## RHOD Rho-related GTP-binding protein RhoD, Homo sapiens

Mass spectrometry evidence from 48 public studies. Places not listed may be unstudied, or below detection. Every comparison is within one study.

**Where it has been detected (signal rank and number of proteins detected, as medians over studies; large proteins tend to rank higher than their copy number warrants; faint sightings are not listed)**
- OECM-1 cells — rank 2200 of 6700 (1 study)
- head and neck squamous cell carcinoma tumor — rank 3100 of 9200 (1 study)
- PEO1 cells — rank 3000 of 6300 (1 study)
- skin organoid epidermis — rank 3400 of 7100 (1 study)
- MCF-7 cells — rank 3900 of 7500 (6 studies, 2200 to 5600)
- N/TERT-1 keratinocytes — rank 3700 of 6900 (1 study)
- bronchial epithelial cells (Homo sapiens with Severe acute respiratory syndrome-related coronavirus) — rank 3500 of 5400 (1 study)
- A431 cells — rank 4300 of 8000 (2 studies, 4100 to 4400)
- prostate cancer cells — rank 4500 of 8400 (2 studies, 2700 to 6300)
- Huh7 cells — rank 4400 of 7800 (4 studies, 3700 to 5300)
- HaCaT cells (Homo sapiens with Human alphaherpesvirus 1) — rank 3800 of 5800 (1 study)
- bronchial epithelial cells (Homo sapiens with Severe acute respiratory syndrome coronavirus 2) — rank 3800 of 5400 (1 study)
- NCI-H292 cells — rank 4000 of 6000 (1 study)
- HaCaT cells — rank 4500 of 7100 (2 studies, 3700 to 5400)
- HPAC cells — rank 4300 of 6100 (1 study)
- MDA-MB-231 cells — rank 4600 of 7000 (2 studies, 3300 to 6000)
- MFM223 and MDA-MB-231 cells — rank 4600 of 6900 (1 study)
- EBC-1 cells — rank 4700 of 7100 (1 study)
- SW480 cells — rank 4700 of 6900 (1 study)
- MCF10A cells — rank 4800 of 7200 (3 studies, 3400 to 5100)
- NCI-H2030 cells — rank 5100 of 7900 (1 study)
- NCI-H1568 cells — rank 4900 of 7200 (1 study)
- SW1990 cells — rank 4900 of 7000 (1 study)
- LNCaP cells — rank 5600 of 8800 (1 study)
- HCT116 cells — rank 6000 of 9100 (2 studies, 4500 to 7500)
- PC-3 cells — rank 6200 of 9000 (1 study)

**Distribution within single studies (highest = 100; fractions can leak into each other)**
- upper aerodigestive tract cancer cell lines 100, esophagus cancer cell lines 97, endometrium cancer cell lines 75, pancreas cancer cell lines 61, down to pleura cancer cell lines 11
- T47D cells 100, HCC1419 cells 84, MCF7 cells 74, HCC38 cells 66, down to CAL-51 cells 50
- HCC2157 cells 100, HCC1937 cells 94, MDA-MB-453 cells 76, SUM185PE cells 66, down to BT-549 cells 44
- MCF7 cells 100, A431 cells 48, NCI-H2030 cells 31
- fractions of MDA-MB-231 cells: large extracellular vesicles 100, small extracellular vesicles 16, blebbisomes 7, motile vesicles 6

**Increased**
- day 17 of differentiation vs day 0 — human induced pluripotent stem cells differentiated into keratinocytes in culture — 2.9× (n=5)
- 3T3-L1A-derived extracellular vesicles (2 µg/ml, 48 h) vs untreated — human MCF-7 breast cancer cells — 1.7× (n=9)
- RMC-7977 (168 h) vs DMSO — human PANC-1 pancreatic cancer cells — 1.5× (n=3)
- 500 nM brequinar (7 days) vs DMSO — human PaTu-8902 pancreatic cancer cells — 1.4× (n=3)
- 5 uM brequinar (7 days) vs DMSO — human PaTu-8902 pancreatic cancer cells — 2.2× (n=3)
- JNJ-64619178 plus indisulam (96 h) vs DMSO — human PSN1 pancreatic cancer cells — 1.7× (n=8)

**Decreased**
- CB039 (24 h) vs DMSO — human HCT-116 colon cancer cells — 1.5× (n=4)
- CB093 (24 h) vs DMSO — human HCT-116 colon cancer cells — 1.8× (n=4)
- large cell neuroendocrine carcinoma vs adenocarcinoma — early-stage non-small cell lung cancer tumours — 1.5× (n=10)
- long-term estrogen-deprived (LTED) vs parental, both serum-starved and unstimulated — human MCF7 breast cancer cells — 4.2× (n=3)
- tamoxifen-resistant (TAMR) vs parental, both serum-starved and unstimulated — human MCF7 breast cancer cells — 3× (n=3)
- long-term estrogen-deprived (LTED) cells in their own estrogen-free medium vs parental cells in normal medium — human MCF7 breast cancer cells — 4.7× (n=3)
- tamoxifen-resistant (TAMR) cells with 4-hydroxytamoxifen vs parental cells in normal medium — human MCF7 breast cancer cells — 5.3× (n=3)
- long-term estrogen deprivation vs parental regular medium — human MCF7 breast cancer cells — 7× (n=3)
- TBXT-inhibiting DARPin D4 vs control DARPin E3_5, both with IGFBP3 knockout — human UM-Chor1 chordoma cells expressing Cas9 — 1.7× (n=3)

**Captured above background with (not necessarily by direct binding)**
- 3xFLAG-AMBRA1 pull-down vs 3xFLAG alone — anti-FLAG pull-downs from human BT-12 atypical teratoid rhabdoid tumor cells — 2.3× (n=5)
- 3xFLAG-AMBRA1 pull-down vs 3xFLAG alone, both with pevonedistat — anti-FLAG pull-downs from human BT-12 atypical teratoid rhabdoid tumor cells — 2.3× (n=5)
- StcE E447D pull-down vs unenriched lysate — StcE E447D mucin pull-downs from human Capan-2 pancreatic cancer cell lysate vs human Capan-2 pancreatic cancer cell lysate — 22× (n=3)

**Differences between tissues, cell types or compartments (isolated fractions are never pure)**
- MoVes vs small EVs — extracellular vesicles from human MDA-MB-231 breast cancer cells — 2.7× lower (n=3)